**Plasmodium falciparum PF3D7_0809400, Uncharacterized protein**

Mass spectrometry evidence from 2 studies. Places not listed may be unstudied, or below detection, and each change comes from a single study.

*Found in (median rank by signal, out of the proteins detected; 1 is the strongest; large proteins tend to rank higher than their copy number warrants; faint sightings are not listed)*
- asexual blood stage (Plasmodium falciparum with Homo sapiens)  no. 1200 of 5900 (1 study)
- cultured cells  no. 1400 of 4200 (1 study)
- gametocytes  no. 2400 of 4300 (1 study)